Title: EPYC Epiphycan in Bos taurus [P79119]

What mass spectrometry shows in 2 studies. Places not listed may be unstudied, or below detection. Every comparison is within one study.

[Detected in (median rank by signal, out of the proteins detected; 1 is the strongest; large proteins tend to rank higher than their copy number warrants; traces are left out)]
• vitreous humor [no. 460 of 1200 (1 study)]

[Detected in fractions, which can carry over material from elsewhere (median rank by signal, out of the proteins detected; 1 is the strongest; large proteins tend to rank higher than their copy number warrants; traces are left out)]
• articular cartilage, culture medium [no. 6 of 470 (1 study)]

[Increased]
• dexamethasone vs none, both with injury plus cytokines — culture medium of knee articular cartilage explants from 1-2-week-old calves — 1.7x (n=3)

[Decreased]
• TNFα/IL-6/sIL-6R cytokines vs untreated — culture medium of knee articular cartilage explants from 1-2-week-old calves — 2.7x (n=3)